**PA1280 (Histidine phosphatase family protein) in Pseudomonas aeruginosa**

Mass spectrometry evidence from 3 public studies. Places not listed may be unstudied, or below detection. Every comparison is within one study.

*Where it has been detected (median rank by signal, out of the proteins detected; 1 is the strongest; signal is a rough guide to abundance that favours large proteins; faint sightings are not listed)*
  cultured cells; no. 2100 of 4000 (2 studies, 2000 to 2300)

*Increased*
  oxaborole-resistant mutant 10 vs wild type [Pseudomonas aeruginosa cultured in LB medium to early stationary phase]: 1.6-fold (n=4)
  oxaborole-resistant mutant 11 vs wild type [Pseudomonas aeruginosa cultured in LB medium to early stationary phase]: 1.7-fold (n=4)